Title: Polar metabolites in spleen of non-irradiated saline-infused mice (positive-mode LC-MS)

Mice were infused with saline, as the control arm of an iron-overload model, and were not irradiated. Their spleens were extracted in cold methanol, acetonitrile and water and profiled by reversed-phase LC-MS in positive ion mode. The spleen is a blood-rich lymphoid organ that also clears aged red cells.

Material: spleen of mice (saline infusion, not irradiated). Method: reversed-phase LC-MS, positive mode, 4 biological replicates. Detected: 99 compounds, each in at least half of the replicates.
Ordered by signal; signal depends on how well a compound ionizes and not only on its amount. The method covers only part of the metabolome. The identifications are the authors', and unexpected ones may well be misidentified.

1. Choline
2. Leucine
3. Valine
4. Glutamic acid
5. Creatine
6. Proline
7. Carnitine
8. CAR 2:0
9. Hypoxanthine
10. Nicotinamide
11. Alanine
12. 5-Oxoproline
13. Glutathione
14. Glutamine
15. Methionine
16. Adenosine
17. AMP
18. Aspartic acid
19. Tyrosine
20. Isoleucine
21. Tryptophan
22. Threonine
23. Lysine
24. Glycine
25. Histidine
26. Dimethylglycine
27. Phenylalanine
28. Glutathione disulfide
29. Cytosine
30. 5-Hydroxyisouric acid
31. Serine
32. Cytidine
33. Acetylcholine
34. Guanidoacetic acid
35. Adenine
36. Inosine
37. Arginine
38. Asparagine
39. CAR 4:0
40. Nicotinic acid
41. CAR 3:0
42. Citrulline
43. Pantothenol
44. trans-4-Hydroxyproline
45. Creatinine
46. Ornithine
47. S-Glutathionylcysteine
48. Hypotaurine
49. CAR 5:0
50. N-Acetylornithine
51. Guanine
52. ADMA
53. Anthranilic acid
54. CAR 6:0
55. Cysteine
56. Phosphoserine
57. 5'-Methylthioadenosine
58. N1-Acetylspermidine
59. CMP-N-acetylneuraminic acid
60. Spermidine
61. Cysteinylglycine
62. CMP
63. Phosphocreatine
64. gamma-Glutamylcysteine
65. gamma-Glutamylalanine
66. CAR 8:0
67. Carnosine
68. gamma-Glutamyl-gamma-aminobutyric acid
69. Indole
70. Methionine sulfoxide
71. Methylmalonylcarnitine
72. N-Acetylglucosamine
73. CAR 12:0
74. CAR 8:0;OH
75. Indole-3-acetic acid
76. Argininosuccinic acid
77. Putrescine
78. UDP
79. CAR 10:0
80. gamma-Glutamylglutamine
81. Cystine
82. CAR 16:2
83. Cystathionine
84. Allantoic acid
85. CAR 16:0;OH
86. CAR 8:1
87. CAR 10:0;OH
88. Dopamine
89. CAR 12:0;OH
90. CAR 14:0;OH
91. Kynurenic acid
92. Indolepyruvic acid
93. CAR 5:0;OH
94. CAR 3:0;OH
95. Pantetheine
96. Hydroxynonanoylcarnitine
97. Pantetheine 4'-phosphate
98. Kynurenine
99. Sphingosine

Signal strength also depends on how well each compound ionizes, so these ranks are only a rough guide to relative abundance across different compounds.